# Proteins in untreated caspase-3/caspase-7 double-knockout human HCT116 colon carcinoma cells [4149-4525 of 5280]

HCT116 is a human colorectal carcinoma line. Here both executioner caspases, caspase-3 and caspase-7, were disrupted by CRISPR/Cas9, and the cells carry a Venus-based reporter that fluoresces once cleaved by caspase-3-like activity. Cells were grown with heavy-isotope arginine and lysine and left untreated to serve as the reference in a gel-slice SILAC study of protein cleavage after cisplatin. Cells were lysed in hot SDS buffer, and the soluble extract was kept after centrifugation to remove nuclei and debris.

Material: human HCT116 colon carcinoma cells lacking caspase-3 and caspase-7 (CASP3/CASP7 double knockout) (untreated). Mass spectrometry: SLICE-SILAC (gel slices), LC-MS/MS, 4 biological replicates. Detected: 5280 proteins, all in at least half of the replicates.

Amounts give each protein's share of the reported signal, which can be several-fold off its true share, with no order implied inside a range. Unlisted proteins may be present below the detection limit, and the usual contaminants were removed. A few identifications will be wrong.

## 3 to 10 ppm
gene_name,protein
ABHD12,Lysophosphatidylserine lipase ABHD12
ACSF2,"Medium-chain acyl-CoA ligase ACSF2, mitochondrial"
ADNP2,Activity-dependent neuroprotector homeobox protein 2
ANAPC10,Anaphase-promoting complex subunit 10
ANKLE2,Ankyrin repeat and LEM domain-containing protein 2
ANKRD40,Ankyrin repeat domain-containing protein 40
BCKDHA,"2-oxoisovalerate dehydrogenase subunit alpha, mitochondrial"
BET1L,BET1-like protein
BRF1,Transcription factor IIIB 90 kDa subunit
C1orf122,Uncharacterized protein C1orf122
C1orf52,UPF0690 protein C1orf52
C8orf33,UPF0488 protein C8orf33
CCDC90B,"Coiled-coil domain-containing protein 90B, mitochondrial"
CD109,CD109 antigen
CENPC,Centromere protein C
CHAC2,Glutathione-specific gamma-glutamylcyclotransferase 2
CIBAR1,CBY1-interacting BAR domain-containing protein 1
CINP,Cyclin-dependent kinase 2-interacting protein
CIZ1,Cip1-interacting zinc finger protein
COMMD1,COMM domain-containing protein 1
CSTF2T,Cleavage stimulation factor subunit 2 tau variant
DCBLD2,"Discoidin, CUB and LCCL domain-containing protein 2"
DIRAS1,GTP-binding protein Di-Ras1
EIF4EBP2,Eukaryotic translation initiation factor 4E-binding protein 2
EPN2,Epsin-2
EXD2,Exonuclease 3'-5' domain-containing protein 2
EZH2,Histone-lysine N-methyltransferase EZH2
FANCA,Fanconi anemia group A protein
FANCG,Fanconi anemia group G protein
FNTB,Protein farnesyltransferase subunit beta
FRA10AC1,Protein FRA10AC1
FUT8,"Alpha-(1,6)-fucosyltransferase"
GEMIN8,Gem-associated protein 8
GPALPP1,GPALPP motifs-containing protein 1
GTF2H4,General transcription factor IIH subunit 4
HAUS4,HAUS augmin-like complex subunit 4
HDDC3,"Guanosine-3',5'-bis(diphosphate) 3'-pyrophosphohydrolase MESH1"
HEATR5B,HEAT repeat-containing protein 5B
HELZ2,3'-5' exoribonuclease HELZ2
IVNS1ABP,Influenza virus NS1A-binding protein
JUND/JUN,Transcription factor JunD
K7EQG2,Uncharacterized protein
KIF22,Kinesin-like protein KIF22
KIF3A,Kinesin-like protein KIF3A
LAMTOR2,Ragulator complex protein LAMTOR2
LAMTOR5,Ragulator complex protein LAMTOR5
LRRC42,Leucine-rich repeat-containing protein 42
MANBA,Beta-mannosidase
MARS2,"Methionine--tRNA ligase, mitochondrial"
MFSD10,Major facilitator superfamily domain-containing protein 10
MID1IP1,Mid1-interacting protein 1
MKLN1,Muskelin
MKRN2,E3 ubiquitin-protein ligase makorin-2
MPHOSPH8,M-phase phosphoprotein 8
MPP2,MAGUK p55 subfamily member 2
MRPL2,Large ribosomal subunit protein uL2m
MTMR1,Phosphatidylinositol-3-phosphate phosphatase MTMR1
MTX3,Metaxin-3
NAF1,H/ACA ribonucleoprotein complex non-core subunit NAF1
NDE1,Nuclear distribution protein nudE homolog 1
NKIRAS1,NF-kappa-B inhibitor-interacting Ras-like protein 1
NOL8,Nucleolar protein 8
NR2C2,Nuclear receptor subfamily 2 group C member 2
NRAS,GTPase NRas
NT5E,5'-nucleotidase
ORC6,Origin recognition complex subunit 6
OSBPL10,Oxysterol-binding protein-related protein 10
PCIF1,mRNA (2'-O-methyladenosine-N(6)-)-methyltransferase
PET100,"Protein PET100 homolog, mitochondrial"
PIAS4,E3 SUMO-protein ligase PIAS4
PIK3C3,Phosphatidylinositol 3-kinase catalytic subunit type 3
PLBD2,Putative phospholipase B-like 2
PLD2,Phospholipase D2
POLE4,DNA polymerase epsilon subunit 4
POLR3D,DNA-directed RNA polymerase III subunit RPC4
PPM1F,Protein phosphatase 1F
PRKD2,Serine/threonine-protein kinase D2
PTP4A1,Protein tyrosine phosphatase type IVA 1
QRSL1,"Glutamyl-tRNA(Gln) amidotransferase subunit A, mitochondrial"
QSER1,Glutamine and serine-rich protein 1
RAD54B,DNA repair and recombination protein RAD54B
RAF1,RAF proto-oncogene serine/threonine-protein kinase
RASSF8,Ras association domain-containing protein 8
RBM4B,RNA-binding protein 4B
REPIN1,DNA-binding protein REPIN1
RMI2,RecQ-mediated genome instability protein 2
RNF123,E3 ubiquitin-protein ligase RNF123
RNF31,E3 ubiquitin-protein ligase RNF31
RP2,Protein XRP2
RPS6KA4,Ribosomal protein S6 kinase alpha-4
RSBN1,Lysine-specific demethylase 9
RXRB,Retinoic acid receptor RXR-beta
S100A3,Protein S100-A3
SACS,Sacsin
SEC14L1,SEC14-like protein 1
SELENOK,Selenoprotein K
SHROOM3,Protein Shroom3
SKA3,Spindle and kinetochore-associated protein 3
SMC1B,Structural maintenance of chromosomes protein 1B
SPC24,Kinetochore protein Spc24
SPEN,Msx2-interacting protein
SPTY2D1,Protein SPT2 homolog
STX4,Syntaxin-4
STX5,Syntaxin-5
TAOK2,Serine/threonine-protein kinase TAO2
TIMMDC1,"Complex I assembly factor TIMMDC1, mitochondrial"
TIPIN,TIMELESS-interacting protein
TM9SF3,Transmembrane 9 superfamily member 3
TMEM106B,Transmembrane protein 106B
TMEM11,"Transmembrane protein 11, mitochondrial"
TMEM41B,Transmembrane protein 41B
TPD52L1,Tumor protein D53
TPM1,Tropomyosin 1
TPMT,Thiopurine S-methyltransferase
TRADD,Tumor necrosis factor receptor type 1-associated DEATH domain protein
TRIM27,Zinc finger protein RFP
TSEN54,tRNA-splicing endonuclease subunit Sen54
TTC39C,Tetratricopeptide repeat protein 39C
TXNDC9,Thioredoxin domain-containing protein 9
UCKL1,Uridine-cytidine kinase-like 1
URI1,Unconventional prefoldin RPB5 interactor 1
VPS11,Vacuolar protein sorting-associated protein 11 homolog
WDR45B,WD repeat domain phosphoinositide-interacting protein 3
YAP1,Transcriptional coactivator YAP1
ZBTB8OS,Protein archease
ZC3H4,Zinc finger CCCH domain-containing protein 4
ZYG11B,Protein zyg-11 homolog B

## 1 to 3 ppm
gene_name,protein
AAMDC,Mth938 domain-containing protein
ABCB7,"Iron-sulfur clusters transporter ABCB7, mitochondrial"
ABHD16A,Phosphatidylserine lipase ABHD16A
ACTR6,Actin-related protein 6
ACTR8,Actin-related protein 8
ADAT3,Probable inactive tRNA-specific adenosine deaminase-like protein 3
AFF4,AF4/FMR2 family member 4
AKT2,RAC-beta serine/threonine-protein kinase
AKTIP,AKT-interacting protein
ALAS1,"5-aminolevulinate synthase, non-specific, mitochondrial"
ARFGEF1,Brefeldin A-inhibited guanine nucleotide-exchange protein 1
ARHGEF11,Rho guanine nucleotide exchange factor 11
ARRB2/ARRB1,Beta-arrestin-2
ATF7IP,Activating transcription factor 7-interacting protein 1
ATP5MF,"ATP synthase F(0) complex subunit f, mitochondrial"
BABAM1,BRISC and BRCA1-A complex member 1
BAD,Bcl2-associated agonist of cell death
BIN3,Bridging integrator 3
BLOC1S1,Biogenesis of lysosome-related organelles complex 1 subunit 1
C2CD5,C2 domain-containing protein 5
C2orf49,Ashwin
C5orf24,UPF0461 protein C5orf24
CAMK2G,Calcium/calmodulin-dependent protein kinase type II subunit gamma
CASP2,Caspase-2
CAVIN2,Caveolae-associated protein 2
CBR4,3-oxoacyl-[acyl-carrier-protein] reductase
CCNDBP1,Cyclin-D1-binding protein 1
CCNL2,Cyclin-L2
CDC42EP4,Cdc42 effector protein 4
CDCA5,Sororin
CDCA7L,Cell division cycle-associated 7-like protein
CHD2,Chromodomain-helicase-DNA-binding protein 2
CIAO2A,Cytosolic iron-sulfur assembly component 2A
CMC1,COX assembly mitochondrial protein homolog
COL6A2,Collagen alpha-2(VI) chain
COMMD8,COMM domain-containing protein 8
COMMD9,COMM domain-containing protein 9
COQ7,"NADPH-dependent 3-demethoxyubiquinone 3-hydroxylase, mitochondrial"
COX11,"Cytochrome c oxidase assembly protein COX11, mitochondrial"
CRELD2,Protein disulfide isomerase CRELD2
CUSTOS,Protein CUSTOS
CXADR,Coxsackievirus and adenovirus receptor
CYP4F11,Cytochrome P450 4F11
DAPK3,Death-associated protein kinase 3
DCAF16,DDB1- and CUL4-associated factor 16
DCAKD,Dephospho-CoA kinase domain-containing protein
DECR2,"Peroxisomal 2,4-dienoyl-CoA reductase [(3E)-enoyl-CoA-producing]"
DLGAP5,Disks large-associated protein 5
DMAC2L,"ATP synthase subunit s, mitochondrial"
DNAJB2,DnaJ homolog subfamily B member 2
DNAJC17,DnaJ homolog subfamily C member 17
DPYSL4,Dihydropyrimidinase-related protein 4
DROSHA,Ribonuclease 3
DTNBP1,Dysbindin
EAPP,E2F-associated phosphoprotein
ECSIT,"Evolutionarily conserved signaling intermediate in Toll pathway, mitochondrial"
EEF1AKMT2,EEF1A lysine methyltransferase 2
EIF1B,Eukaryotic translation initiation factor 1b
EIF4ENIF1,Eukaryotic translation initiation factor 4E transporter
ELOVL1,Very long chain fatty acid elongase 1
ENDOG,"Endonuclease G, mitochondrial"
EOGT,EGF domain-specific O-linked N-acetylglucosamine transferase
EPB41L1,Band 4.1-like protein 1
EPHX2,Bifunctional epoxide hydrolase 2
ERVK3-1,Endogenous retrovirus group K3 member 1
EXOG,"Nuclease EXOG, mitochondrial"
FAIM,Fas apoptotic inhibitory molecule 1
FAM107B,Protein FAM107B
FAM210A,Protein FAM210A
FARS2,"Phenylalanine--tRNA ligase, mitochondrial"
FASTKD1,"FAST kinase domain-containing protein 1, mitochondrial"
FBXL12,F-box/LRR-repeat protein 12
FBXO28,F-box only protein 28
FEM1B,Protein fem-1 homolog B
FHIP2B,FHF complex subunit HOOK-interacting protein 2B
FHL1,Four and a half LIM domains protein 1
FHOD1,FH1/FH2 domain-containing protein 1
FRMD8,FERM domain-containing protein 8
FTSJ1,tRNA (cytidine(32)/guanosine(34)-2'-O)-methyltransferase
FUNDC2,FUN14 domain-containing protein 2
GEMIN2,Gem-associated protein 2
GFPT2,Glutamine--fructose-6-phosphate aminotransferase [isomerizing] 2
GLA,Alpha-galactosidase A
GNPDA2,Glucosamine-6-phosphate deaminase 2
GSKIP,GSK3B-interacting protein
GULP1,PTB domain-containing engulfment adapter protein 1
HAUS7,HAUS augmin-like complex subunit 7
HDHD2,Haloacid dehalogenase-like hydrolase domain-containing protein 2
HEMK2,Methyltransferase HEMK2
HERC5,E3 ISG15--protein ligase HERC5
HINT3,Adenosine 5'-monophosphoramidase HINT3
HIP1,Huntingtin-interacting protein 1
HIRIP3,HIRA-interacting protein 3
HSD17B8,(3R)-3-hydroxyacyl-CoA dehydrogenase
ID1,DNA-binding protein inhibitor ID-1
IKBKG,NF-kappa-B essential modulator
IMPACT,Protein IMPACT
INTS2,Integrator complex subunit 2
IRAK1,Interleukin-1 receptor-associated kinase 1
KANSL1,KAT8 regulatory NSL complex subunit 1
KATNA1,Katanin p60 ATPase-containing subunit A1
KBTBD6/KBTBD7,Kelch repeat and BTB domain-containing protein 6
KCMF1,E3 ubiquitin-protein ligase KCMF1
KDM2A,Lysine-specific demethylase 2A
KIAA1143,Uncharacterized protein KIAA1143
KLHL11,Kelch-like protein 11
KLHL26,Kelch-like protein 26
L3MBTL3,Lethal(3)malignant brain tumor-like protein 3
LCN2,Neutrophil gelatinase-associated lipocalin
LDLRAP1,Low density lipoprotein receptor adapter protein 1
LENG1,Leukocyte receptor cluster member 1
LGALS8,Galectin-8
LGMN,Legumain
LIPA,Lysosomal acid lipase/cholesteryl ester hydrolase
LNPEP,Leucyl-cystinyl aminopeptidase
LRATD2,Protein LRATD2
LRRC20,Leucine-rich repeat-containing protein 20
MAPK8,Mitogen-activated protein kinase 8
MBD2,Methyl-CpG-binding domain protein 2
MCAM,Cell surface glycoprotein MUC18
MCM3AP,Germinal-center associated nuclear protein
MCRIP2,MAPK regulated corepressor interacting protein 2
MED15,Mediator of RNA polymerase II transcription subunit 15
MED28,Mediator of RNA polymerase II transcription subunit 28
MED31,Mediator of RNA polymerase II transcription subunit 31
MED6,Mediator of RNA polymerase II transcription subunit 6
MIS12,Protein MIS12 homolog
MRM2,"rRNA methyltransferase 2, mitochondrial"
MTO1,"5-taurinomethyluridine-[tRNA] synthase subunit MTO1, mitochondrial"
MYH2,Myosin-2
MYL6B,Myosin light chain 6B
MYL9,Myosin regulatory light polypeptide 9
NAA38,"N-alpha-acetyltransferase 38, NatC auxiliary subunit"
NAV1,Neuron navigator 1
NCAPH2,Condensin-2 complex subunit H2
NCOR2,Nuclear receptor corepressor 2
NFAT5,Nuclear factor of activated T-cells 5
NHEJ1,Non-homologous end-joining factor 1
NHSL3,NHS-like protein 3
NKTR,NK-tumor recognition protein
NSMCE2,E3 SUMO-protein ligase NSE2
NSMCE4A,Non-structural maintenance of chromosomes element 4 homolog A
NT5C3A,Cytosolic 5'-nucleotidase 3A
NT5C3B,7-methylguanosine phosphate-specific 5'-nucleotidase
NTHL1,Endonuclease III-like protein 1
OGFOD3,2-oxoglutarate and iron-dependent oxygenase domain-containing protein 3
OMA1,"Metalloendopeptidase OMA1, mitochondrial"
OPA3,Optic atrophy 3 protein
ORMDL1/ORMDL2,ORM1-like protein 1
OSGEP,tRNA N6-adenosine threonylcarbamoyltransferase
PAAF1,Proteasomal ATPase-associated factor 1
PALM2AKAP2,PALM2-AKAP2 fusion protein
PALM3,Paralemmin-3
PALS1,Protein PALS1
PANK2,"Pantothenate kinase 2, mitochondrial"
PARD3,Partitioning defective 3 homolog
PARP12,Protein mono-ADP-ribosyltransferase PARP12
PATJ,InaD-like protein
PCBD2,Pterin-4-alpha-carbinolamine dehydratase 2
PDE4DIP,Myomegalin
PHC2,Polyhomeotic-like protein 2
PHKB,Phosphorylase b kinase regulatory subunit beta
PIAS1/PIAS2,E3 SUMO-protein ligase PIAS1
PIK3R1,Phosphatidylinositol 3-kinase regulatory subunit alpha
PLEKHF1,Pleckstrin homology domain-containing family F member 1
PLOD2,"Procollagen-lysine,2-oxoglutarate 5-dioxygenase 2"
POFUT1,GDP-fucose protein O-fucosyltransferase 1
POLD3,DNA polymerase delta subunit 3
POLG2,DNA polymerase subunit gamma-2
POLR3G,DNA-directed RNA polymerase III subunit RPC7
PPP1R12C,Protein phosphatase 1 regulatory subunit 12C
PPP4R3B,Serine/threonine-protein phosphatase 4 regulatory subunit 3B
PRKACB,cAMP-dependent protein kinase catalytic subunit beta
PRPF18,Pre-mRNA-splicing factor 18
PRRC2B,Protein PRRC2B
RAB28,Ras-related protein Rab-28
RAB29,Ras-related protein Rab-7L1
RAB31,Ras-related protein Rab-31
RAB3B,Ras-related protein Rab-3B
RAB6B,Ras-related protein Rab-6B
RABEP1,Rab GTPase-binding effector protein 1
RAD17,Cell cycle checkpoint protein RAD17
RAD51,DNA repair protein RAD51 homolog 1
RAD51AP1,RAD51-associated protein 1
RAD51C,DNA repair protein RAD51 homolog 3
RBFA,"Putative ribosome-binding factor A, mitochondrial"
RETREG2,Reticulophagy regulator 2
RNF138,E3 ubiquitin-protein ligase RNF138
RPAIN,RPA-interacting protein
RPUSD3,Mitochondrial mRNA pseudouridine synthase RPUSD3
RYBP,RING1 and YY1-binding protein
SDR39U1,Epimerase family protein SDR39U1
SEPTIN6,Septin-6
SGF29,SAGA-associated factor 29
SHC1,SHC-transforming protein 1
SIAE,Sialate O-acetylesterase
SLC25A20,Mitochondrial carnitine/acylcarnitine carrier protein
SLC39A14,Metal cation symporter ZIP14
SP3,Transcription factor Sp3
SRCAP,Helicase SRCAP
SRGAP2,SLIT-ROBO Rho GTPase-activating protein 2
STX17,Syntaxin-17
STX6,Syntaxin-6
SUMF1,Formylglycine-generating enzyme
SURF1,Surfeit locus protein 1
TAF12,Transcription initiation factor TFIID subunit 12
TAF9,Transcription initiation factor TFIID subunit 9
TAMM41,"Phosphatidate cytidylyltransferase, mitochondrial"
TANC2,Protein TANC2
TAP2,Antigen peptide transporter 2
TBC1D10A,TBC1 domain family member 10A
TBC1D17,TBC1 domain family member 17
TBC1D5,TBC1 domain family member 5
TBCEL,Tubulin-specific chaperone cofactor E-like protein
TBP/TBPL2,TATA-box-binding protein
TCF20,Transcription factor 20
TMED1,Transmembrane emp24 domain-containing protein 1
TMED8,Protein TMED8
TMEM230,Transmembrane protein 230
TMEM263,Transmembrane protein 263
TMEM50B,Transmembrane protein 50B
TMEM97,Sigma intracellular receptor 2
TMUB1,Transmembrane and ubiquitin-like domain-containing protein 1
TMX4,Thioredoxin-related transmembrane protein 4
TOP3B,DNA topoisomerase 3-beta-1
TPRKB,EKC/KEOPS complex subunit TPRKB
TPRN,Taperin
TRAPPC8,Trafficking protein particle complex subunit 8
TRIM3,Tripartite motif-containing protein 3
TRIM4,E3 ubiquitin-protein ligase TRIM4
TRIM65,E3 ubiquitin-protein ligase TRIM65
TRUB2,"Pseudouridylate synthase TRUB2, mitochondrial"
TSEN2,tRNA-splicing endonuclease subunit Sen2
TTC5,Tetratricopeptide repeat protein 5
TXN2,"Thioredoxin, mitochondrial"
UBE2B,Ubiquitin-conjugating enzyme E2 B
UBXN6,UBX domain-containing protein 6
UFM1,Ubiquitin-fold modifier 1
UNC119,Protein unc-119 homolog A
URM1,Ubiquitin-related modifier 1
USE1,Vesicle transport protein USE1
USP13,Ubiquitin carboxyl-terminal hydrolase 13
USP34,Ubiquitin carboxyl-terminal hydrolase 34
VMA22,Vacuolar ATPase assembly protein VMA22
WIZ,Protein Wiz
WRAP53,Telomerase Cajal body protein 1
ZBTB10,Zinc finger and BTB domain-containing protein 10
ZNF217,Zinc finger protein 217
ZNF787,Zinc finger protein 787
ZZEF1,Zinc finger ZZ-type and EF-hand domain-containing protein 1